== Arabidopsis thaliana At5g20060 – Alpha/beta-Hydrolases superfamily protein ==

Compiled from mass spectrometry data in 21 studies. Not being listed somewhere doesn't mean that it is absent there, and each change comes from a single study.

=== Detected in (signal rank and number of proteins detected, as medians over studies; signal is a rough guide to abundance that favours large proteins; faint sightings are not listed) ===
seed | #1600 of 7800 (1 study)
rosette | #970 of 2000 (2 studies, 850 to 1100)
whole plant | #2100 of 4600 (5 studies, 1100 to 2400)
root | #2600 of 6600 (3 studies, 2300 to 2900)
seedling | #2200 of 4500 (8 studies, middle half 2000 to 2700)
shoot | #2300 of 5000 (2 studies, 1100 to 3600)
leaf | #2000 of 3100 (1 study)

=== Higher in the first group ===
leaves of hydroponically grown Arabidopsis thaliana Col-0 wild-type plants; cold (5 °C, 7 days) at low light vs 20 °C at standard light, both with dexamethasone: 6.9-fold
leaves of 28-day-old Arabidopsis thaliana plants; pNHP2 line vs wild type: 1.9-fold (n=3)
Arabidopsis thaliana Col-0 plants; nitrogen starvation vs control with nitrogen: 1.6-fold (n=4)
Arabidopsis thaliana plants; nitrogen starvation vs control with nitrogen, in atg5 knockout: 1.7-fold (n=4)